## UBE3A, Ubiquitin-protein ligase E3A in Sus scrofa

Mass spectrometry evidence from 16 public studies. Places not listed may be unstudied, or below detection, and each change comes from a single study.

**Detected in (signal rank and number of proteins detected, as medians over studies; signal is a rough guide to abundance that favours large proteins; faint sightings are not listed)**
cecum: rank 770 of 3500 (1 study)
granulosa cells: rank 1000 of 4300 (1 study)
pituitary gland: rank 1300 of 6400 (1 study)
longissimus dorsi muscle: rank 1400 of 5100 (1 study)
skeletal muscle: rank 1200 of 3000 (1 study)
left atrium: rank 1700 of 5200 (1 study)
left ventricle: rank 1700 of 5000 (1 study)
right atrium: rank 1800 of 5200 (1 study)
right ventricle: rank 1800 of 5000 (1 study)
cerebral cortex: rank 1800 of 4600 (1 study)
endometrium: rank 2000 of 5100 (1 study)
pancreatic ductal organoids: rank 2800 of 8300 (1 study)
heart left ventricle: rank 1900 of 3500 (1 study)
caudate nucleus: rank 2300 of 5100 (1 study)
liver: rank 2500 of 5600 (1 study)
anterior pituitary cells: rank 3100 of 6400 (1 study)
pancreas: rank 3200 of 6500 (2 studies, 2800 to 3700)
lung: rank 3000 of 4600 (1 study)
lung: rank 4000 of 6100 (1 study)